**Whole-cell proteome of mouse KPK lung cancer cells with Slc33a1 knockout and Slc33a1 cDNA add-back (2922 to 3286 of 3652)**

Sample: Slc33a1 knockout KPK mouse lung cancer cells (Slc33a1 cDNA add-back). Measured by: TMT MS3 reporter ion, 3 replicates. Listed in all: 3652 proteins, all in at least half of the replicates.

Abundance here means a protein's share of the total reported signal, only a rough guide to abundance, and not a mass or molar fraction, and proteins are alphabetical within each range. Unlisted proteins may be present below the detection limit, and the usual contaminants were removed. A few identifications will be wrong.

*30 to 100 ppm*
2210016L21Rik, Protein CUSTOS
Anapc2, Anaphase-promoting complex subunit 2
Arhgap12, Rho GTPase-activating protein 12
Arl6ip1, ADP-ribosylation factor-like protein 6-interacting protein 1
Armc1, Armadillo repeat-containing protein 1
Atf2, Cyclic AMP-dependent transcription factor ATF-2
Atp7a, P-type Cu(+) transporter
Bag1, BAG family molecular chaperone regulator 1
Bcas3, Breast carcinoma-amplified sequence 3 homolog
Bckdk, Branched-chain alpha-ketoacid dehydrogenase kinase
Bola3, BolA-like protein 3
Bpnt1, 3'(2'),5'-bisphosphate nucleotidase 1
Brca1, Breast cancer type 1 susceptibility protein homolog
Ca2, Carbonic anhydrase 2
Cars2, Probable cysteine--tRNA ligase, mitochondrial
Cc2d1b, Coiled-coil and C2 domain-containing protein 1B
Ccdc86, Coiled-coil domain-containing protein 86
Cdc26, Anaphase-promoting complex subunit CDC26
Cdc40, Pre-mRNA-processing factor 17
Cdc42ep1, Cdc42 effector protein 1
Cdk18, Cyclin-dependent kinase 18
Cdkn2aipnl, CDKN2AIP N-terminal-like protein
Cenpe, Centromere-associated protein E
Cers5, Ceramide synthase 5
Cnp, 2',3'-cyclic-nucleotide 3'-phosphodiesterase
Ctc1, CST complex subunit CTC1
Ctps2, CTP synthase 2
Dad1, Dolichyl-diphosphooligosaccharide--protein glycosyltransferase subunit DAD1
Dars2, Aspartate--tRNA ligase, mitochondrial
Dcaf1, DDB1- and CUL4-associated factor 1
Dcaf8, DDB1- and CUL4-associated factor 8
Ddah2, Putative hydrolase DDAH2
Ddx52, Probable ATP-dependent RNA helicase DDX52
Degs1, Sphingolipid delta(4)-desaturase DES1
Dnajc1, DnaJ homolog subfamily C member 1
Dnajc5, DnaJ homolog subfamily C member 5
Dpp7, Dipeptidyl peptidase 2
Dpy30, Protein dpy-30 homolog
Edf1, Endothelial differentiation-related factor 1
Eif4enif1, Eukaryotic translation initiation factor 4E transporter
Elavl1, ELAV-like protein 1
Exoc1, Exocyst complex component 1
Exoc2, Exocyst complex component 2
Exosc1, Exosome complex component CSL4
Fnta, Protein farnesyltransferase/geranylgeranyltransferase type-1 subunit alpha
Foxk1, Forkhead box protein K1
Gins2, DNA replication complex GINS protein PSF2
Gm27029, Predicted gene, 27029
Gm35315, Predicted gene, 35315
Gopc, Golgi-associated PDZ and coiled-coil motif-containing protein
Gsta4, Glutathione S-transferase A4
Gtpbp1, GTP-binding protein 1
H1f10, H1 histone family, member X
Heatr6, HEAT repeat-containing protein 6
Hid1, Protein HID1
Hint1, Adenosine 5'-monophosphoramidase HINT1
Hspa13, Heat shock 70 kDa protein 13
Hypk, Huntingtin-interacting protein K
Ifngr1, Interferon gamma receptor 1
Ik, Protein Red
Ino80, Chromatin-remodeling ATPase INO80
Insr, Insulin receptor
Ints5, Integrator complex subunit 5
Isca2, Iron-sulfur cluster assembly 2 homolog, mitochondrial
Itgb5, Integrin beta
L2hgdh, L-2-hydroxyglutarate dehydrogenase, mitochondrial
Man2b1, Lysosomal alpha-mannosidase
Manba, Beta-mannosidase
Mapk3, Mitogen-activated protein kinase
Mfap1b, Microfibrillar-associated protein 1B
Mfsd10, Major facilitator superfamily domain-containing protein 10
Mgat4b, Alpha-1,3-mannosyl-glycoprotein 4-beta-N-acetylglucosaminyltransferase B
Mgst3, Glutathione S-transferase 3, mitochondrial
Mipep, Mitochondrial intermediate peptidase
Mix23, Protein MIX23
Mnat1, CDK-activating kinase assembly factor MAT1
Morc3, MORC family CW-type zinc finger protein 3
Mpv17, Protein Mpv17
Mrps7, Small ribosomal subunit protein uS7m
Ncaph, Condensin complex subunit 2
Nf1, Neurofibromin
Nfu1, NFU1 iron-sulfur cluster scaffold homolog, mitochondrial
Npc1, NPC intracellular cholesterol transporter 1
Nusap1, Nucleolar and spindle-associated protein 1
Ogfod3, 2-oxoglutarate and iron-dependent oxygenase domain-containing protein 3
Optn, Optineurin
Ostf1, Osteoclast-stimulating factor 1
Pals1, Protein PALS1
Pcdhgc3, Protocadherin gamma C3
Pclaf, PCNA-associated factor
Pex11b, Peroxisomal membrane protein 11B
Pgs1, CDP-diacylglycerol--glycerol-3-phosphate 3-phosphatidyltransferase, mitochondrial
Phf6, PHD finger protein 6
Pik3c2a, Phosphatidylinositol-4-phosphate 3-kinase
Plaur, Urokinase plasminogen activator surface receptor
Ppp6c, Serine/threonine-protein phosphatase 6 catalytic subunit
Prkar2b, cAMP-dependent protein kinase type II-beta regulatory subunit
Prmt7, Protein arginine N-methyltransferase 7
Psen1, Presenilin-1
Ptgr2, Prostaglandin reductase 2
Ptpa, Serine/threonine-protein phosphatase 2A activator
Ptpn21, Tyrosine-protein phosphatase non-receptor type
Pus1, Pseudouridylate synthase 1 homolog
Q91WE4, UPF0729 protein C18orf32 homolog
Q9CRC3, UPF0235 protein C15orf40 homolog
Q9D7E4, UPF0449 protein C19orf25 homolog
Qki, KH domain-containing RNA-binding protein QKI
Rap1a, Ras-related protein Rap-1A
Rbms2, RNA-binding motif, single-stranded-interacting protein 2
Rcc1l, RCC1-like G exchanging factor-like protein
Rdh14, Retinol dehydrogenase 14
Retreg2, Reticulophagy regulator 2
Rpp38, Ribonuclease P protein subunit p38
Rps6ka3, Ribosomal protein S6 kinase alpha-3
Rrp9, U3 small nucleolar RNA-interacting protein 2
Sdhaf2, Succinate dehydrogenase assembly factor 2, mitochondrial
Serf2, Small EDRK-rich factor 2
Serhl, Serine hydrolase-like protein
Sf3b5, Splicing factor 3B subunit 5
Sfxn2, Sideroflexin-2
Slc20a2, Sodium-dependent phosphate transporter 2
Slc7a5, Large neutral amino acids transporter small subunit 1
Slc9a1, Sodium/hydrogen exchanger 1
Slco4a1, Solute carrier organic anion transporter family member 4A1
Smn1, Survival motor neuron protein
Srd5a3, Polyprenal reductase
Srebf2, Sterol regulatory element-binding protein 2
St3gal6, Type 2 lactosamine alpha-2,3-sialyltransferase
Tars3, Threonine--tRNA ligase 2, cytoplasmic
Tbc1d8b, TBC1 domain family member 8B
Tfg, TFG protein
Thbs3, Thrombospondin-3
Tmem63a, Mechanosensitive cation channel TMEM63A
Tmx2, Thioredoxin-related transmembrane protein 2
Tnfrsf12a, Tumor necrosis factor receptor superfamily member 12A
Trip10, Cdc42-interacting protein 4
Tspan31, Tetraspanin-31
Ube2o, (E3-independent) E2 ubiquitin-conjugating enzyme UBE2O
Usp33, Ubiquitin carboxyl-terminal hydrolase 33
Usp34, Ubiquitin carboxyl-terminal hydrolase 34
Vcam1, Vascular cell adhesion protein 1
Vma22, Vacuolar ATPase assembly protein VMA22
Vps16, Vacuolar protein sorting-associated protein 16 homolog
Vps36, Vacuolar protein-sorting-associated protein 36
Vps51, Vacuolar protein sorting-associated protein 51 homolog
Xpot, Exportin-T
Zmym2, Zinc finger MYM-type protein 2
Znf330, Zinc finger protein 330

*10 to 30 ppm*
Abcb6, ATP-binding cassette sub-family B member 6
Abhd10, Palmitoyl-protein thioesterase ABHD10, mitochondrial
Abhd2, Monoacylglycerol lipase ABHD2
Adgrl2, Adhesion G protein-coupled receptor L2
Ahsa2, Activator of 90 kDa heat shock protein ATPase homolog 2
Aldh16a1, Aldehyde dehydrogenase family 16 member A1
Aldh6a1, Methylmalonate-semialdehyde/malonate-semialdehyde dehydrogenase [acylating], mitochondrial
Alg1, Chitobiosyldiphosphodolichol beta-mannosyltransferase
Alkbh5, RNA demethylase ALKBH5
Ankrd1, Ankyrin repeat domain-containing protein 1
Ap1s1, AP-1 complex subunit sigma-1A
Ap2s1, AP-2 complex subunit sigma
Arfgap2, ADP-ribosylation factor GTPase-activating protein 2
Arfrp1, ADP-ribosylation factor-related protein 1
Arglu1, Arginine and glutamate-rich protein 1
Arl6ip4, ADP-ribosylation factor-like protein 6-interacting protein 4
Arl8a, ADP-ribosylation factor-like protein 8A
Aspscr1, Tether containing UBX domain for GLUT4
Atp6ap1, V-type proton ATPase subunit S1
Babam2, BRCA1-A complex subunit BRE
Bap1, Ubiquitin carboxyl-terminal hydrolase BAP1
Bax, Apoptosis regulator BAX
Bcs1l, Mitochondrial chaperone BCS1
Bid, BH3-interacting domain death agonist
Brk1, Protein BRICK1
Carnmt1, Carnosine N-methyltransferase
Cbx1, Chromobox protein homolog 1
Ccdc167, Coiled-coil domain-containing protein 167
Ccdc93, Coiled-coil domain-containing protein 93
Ccs, Copper chaperone for superoxide dismutase
Cdk4, Cyclin-dependent kinase 4
Cdk6, Cyclin-dependent kinase 6
Chst14, Carbohydrate sulfotransferase 14
Clmn, Calmin
Cnot10, CCR4-NOT transcription complex subunit 10
Col4a1, Collagen alpha-1(IV) chain
Cox6b1, Cytochrome c oxidase subunit 6B1
Cpox, Oxygen-dependent coproporphyrinogen-III oxidase, mitochondrial
Cyth2, Cytohesin-2
Dap, Death-associated protein 1
Ddx50, ATP-dependent RNA helicase DDX50
Dgke, Diacylglycerol kinase epsilon
Dhcr24, Delta(24)-sterol reductase
Dhrsx, Polyprenol dehydrogenase
Dhx8, ATP-dependent RNA helicase DHX8
Diablo, Diablo IAP-binding mitochondrial protein
Dnlz, DNL-type zinc finger protein
Dnttip2, Deoxynucleotidyltransferase terminal-interacting protein 2
Dr1, Protein Dr1
E2f4, Transcription factor E2F4
Ebag9, Receptor-binding cancer antigen expressed on SiSo cells
Eif4a2, Eukaryotic initiation factor 4A-II
Entpd5, Ectonucleoside triphosphate diphosphohydrolase 5
Epb41l1, Band 4.1-like protein 1
Ergic3, Endoplasmic reticulum-Golgi intermediate compartment protein 3
Eri1, 3'-5' exoribonuclease 1
Erlec1, Endoplasmic reticulum lectin 1
Fdxr, NADPH:adrenodoxin oxidoreductase, mitochondrial
Filip1l, Filamin A-interacting protein 1-like
Foxp4, Forkhead box protein P4
Gabpb1, GA-binding protein subunit beta-1
Gap43, Neuromodulin
Gga3, ADP-ribosylation factor-binding protein GGA3
Ggcx, Vitamin K-dependent gamma-carboxylase
Gkap1, G kinase-anchoring protein 1
Gmeb2, Glucocorticoid modulatory element-binding protein 2
Gng12, Guanine nucleotide-binding protein subunit gamma
Gpam, Glycerol-3-phosphate acyltransferase 1, mitochondrial
Gpm6b, Neuronal membrane glycoprotein M6-b
Gramd4, GRAM domain-containing protein 4
Gtf2a1, Transcription initiation factor IIA subunit 1
H3c14, Histone H3.2
Hip1, Huntingtin-interacting protein 1
Hmgcs1, Hydroxymethylglutaryl-CoA synthase, cytoplasmic
Hsdl1, Inactive hydroxysteroid dehydrogenase-like protein 1
Ints8, Integrator complex subunit 8
Irf2bp1, Interferon regulatory factor 2-binding protein 1
Itch, E3 ubiquitin-protein ligase Itchy
Itgb3, Integrin beta-3
Itsn2, Intersectin-2
Jak1, Tyrosine-protein kinase
Jmjd1c, Probable JmjC domain-containing histone demethylation protein 2C
Kif15, Kinesin-like protein KIF15
Kif5c, Kinesin heavy chain isoform 5C
Lgals9, Galectin-9
Lims1, LIM and senescent cell antigen-like-containing domain protein
Lipa, Lysosomal acid lipase/cholesteryl ester hydrolase
Lonp2, Lon protease homolog 2, peroxisomal
Mageh1, Melanoma-associated antigen H1
Mapk10, Mitogen-activated protein kinase
Max, Protein max
Med10, Mediator of RNA polymerase II transcription subunit 10
Med25, Mediator complex subunit 25
Med28, Mediator of RNA polymerase II transcription subunit 28
Med6, Mediator of RNA polymerase II transcription subunit 6
Methig1, Methyltransferase hypoxia-inducible domain-containing 1
Mettl13, eEF1A lysine and N-terminal methyltransferase
Mgme1, Mitochondrial genome maintenance exonuclease 1
Mif, Macrophage migration inhibitory factor
Mios, GATOR2 complex protein MIOS
Mob1b, MOB kinase activator 1B
Mrps34, Small ribosomal subunit protein mS34
Mt1, Metallothionein-1
Mt2, Metallothionein-2
Mta3, Metastasis-associated protein MTA3
Mtfr1l, Mitochondrial fission regulator 1-like
Myo10, Unconventional myosin-X
Naaa, N-acylethanolamine-hydrolyzing acid amidase
Nbas, Neuroblastoma-amplified sequence
Ndufa3, NADH dehydrogenase [ubiquinone] 1 alpha subcomplex subunit 3
Ndufb6, NADH dehydrogenase [ubiquinone] 1 beta subcomplex subunit 6
Nfat5, Nuclear factor of activated T-cells 5
Nhp2, H/ACA ribonucleoprotein complex subunit 2
Nid1, Nidogen-1
Nkap, NF-kappa-B-activating protein
Nol9, Polynucleotide 5'-hydroxyl-kinase NOL9
Nudcd3, NudC domain-containing protein 3
Nudt12, NAD-capped RNA hydrolase NUDT12
Nup210, Nuclear pore membrane glycoprotein 210
Odr4, Protein odr-4 homolog
Otulin, Ubiquitin thioesterase otulin
Oxsm, 3-oxoacyl-[acyl-carrier-protein] synthase, mitochondrial
P2rx4, P2X purinoceptor
Pabpn1, Polyadenylate-binding protein 2
Pak1, Non-specific serine/threonine protein kinase
Palld, Palladin
Pdcd11, Protein RRP5 homolog
Pdk3, [Pyruvate dehydrogenase (acetyl-transferring)] kinase isozyme 3, mitochondrial
Pfkm, ATP-dependent 6-phosphofructokinase, muscle type
Pgls, 6-phosphogluconolactonase
Pgp, Glycerol-3-phosphate phosphatase
Pgrmc2, Membrane-associated progesterone receptor component 2
Phf5a, PHD finger-like domain-containing protein 5A
Pias2, E3 SUMO-protein ligase PIAS2
Pik3r4, Phosphoinositide 3-kinase regulatory subunit 4
Pkp4, Plakophilin-4
Pla2g4a, Cytosolic phospholipase A2
Plod1, Procollagen-lysine,2-oxoglutarate 5-dioxygenase 1
Pls1, Plastin-1
Polr2e, DNA-directed RNA polymerases I, II, and III subunit RPABC1
Polr2m, DNA-directed RNA polymerase II subunit GRINL1A
Pon3, Serum paraoxonase/lactonase 3
Ppme1, Protein phosphatase methylesterase 1
Ppp1cb, Serine/threonine-protein phosphatase PP1-beta catalytic subunit
Ppt1, Palmitoyl-protein thioesterase 1
Prkdc, DNA-dependent protein kinase catalytic subunit
Prp4k, Serine/threonine-protein kinase PRP4 homolog
Prpf38a, Pre-mRNA-splicing factor 38A
Psmb7, Proteasome subunit beta type-7
Ptcd1, Pentatricopeptide repeat-containing protein 1, mitochondrial
Pwp1, Periodic tryptophan protein 1 homolog
Q80WR5, UPF0688 protein C1orf174 homolog
Q8VE95, UPF0598 protein C8orf82 homolog
Rab3d, Ras-related protein Rab-3D
Rad9a, Cell cycle checkpoint control protein RAD9A
Ralgapb, Ral GTPase-activating protein subunit beta
Rbm19, Probable RNA-binding protein 19
Rbp1, Retinol-binding protein 1
Ripk1, Receptor-interacting serine/threonine-protein kinase 1
Rmnd5a, E3 ubiquitin-protein ligase RMND5A
Rnf213, E3 ubiquitin-protein ligase RNF213
Rpe, Ribulose-phosphate 3-epimerase
Rraga, Ras-related GTP-binding protein A
Rragc, Ras-related GTP-binding protein C
Rxrb, Retinoic acid receptor RXR-beta
Sbf1, Myotubularin-related protein 5
Scamp1, Secretory carrier-associated membrane protein 1
Scd1, Acyl-CoA desaturase 1
Septin8, Septin-8
Sfxn5, Sideroflexin-5
Sh3pxd2b, SH3 and PX domain-containing protein 2B
Shmt1, Serine hydroxymethyltransferase, cytosolic
Sike1, Suppressor of IKBKE 1
Skic3, Superkiller complex protein 3
Slc16a3, Monocarboxylate transporter 4
Slc25a31, ADP/ATP translocase 4
Slirp, SRA stem-loop-interacting RNA-binding protein, mitochondrial
Sltm, SAFB-like transcription modulator
Smad4, Mothers against decapentaplegic homolog 4
Snta1, Alpha-1-syntrophin
Sox4, Transcription factor SOX-4
Sp3, Transcription factor Sp3
Srsf4, Serine/arginine-rich-splicing factor 4
Stn1, CST complex subunit STN1
Supt3, SPT3, SAGA and STAGA complex component
Surf1, Surfeit locus protein 1
Syap1, Synapse-associated protein 1
Tacc2, Transforming acidic coiled-coil-containing protein 2
Tcirg1, V-type proton ATPase subunit a
Thoc5, THO complex subunit 5 homolog
Timm10b, Mitochondrial import inner membrane translocase subunit Tim10 B
Timm17a, Mitochondrial import inner membrane translocase subunit Tim17-A
Tiprl, TIP41-like protein
Tma7, Translation machinery-associated protein 7
Tmem131, Transmembrane protein 131
Tmem230, Transmembrane protein 230
Tmem9, Proton-transporting V-type ATPase complex assembly regulator TMEM9
Tmx4, Thioredoxin-related transmembrane protein 4
Toe1, Target of EGR1 protein 1
Tubb4a, Tubulin beta-4A chain
Uba5, Ubiquitin-like modifier-activating enzyme 5
Ube2s, Ubiquitin-conjugating enzyme E2 S
Ubfd1, Ubiquitin domain-containing protein UBFD1
Ufm1, Ubiquitin-fold modifier 1
Uhrf2, E3 ubiquitin-protein ligase UHRF2
Vamp5, Vesicle-associated membrane protein 5
Vps37c, Vacuolar protein sorting-associated protein 37C
Vti1a, Vesicle transport through interaction with t-SNAREs homolog 1A
Wdr26, WD repeat-containing protein 26
Wdr48, WD repeat-containing protein 48
Wdr74, WD repeat-containing protein 74
Xpo4, Exportin-4
Ykt6, Synaptobrevin homolog YKT6
Yy1, Transcriptional repressor protein YY1
Zfp638, Zinc finger protein 638
Znf512, Zinc finger protein 512
Znfx1, NFX1-type zinc finger-containing protein 1